Rhodotorula toruloides Fatty acid synthase subunit beta, fungi type (RHTO_02032)

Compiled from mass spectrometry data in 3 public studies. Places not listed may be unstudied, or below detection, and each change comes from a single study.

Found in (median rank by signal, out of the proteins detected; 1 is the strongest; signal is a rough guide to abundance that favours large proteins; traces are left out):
- cultured cells: no. 530 of 2800 (3 studies, 77 to 1000)

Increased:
- 120 h stationary phase vs 48 h exponential phase — Rhodotorula toruloides cells grown on xylose in batch bioreactors — 2-fold (n=3)
- adapted strain with 20 mmol/L H2O2 (171 h) vs parental strain without H2O2 (168 h), both in late stationary phase — Rhodotorula toruloides cells grown on xylose in batch bioreactors — 2.1-fold (n=3)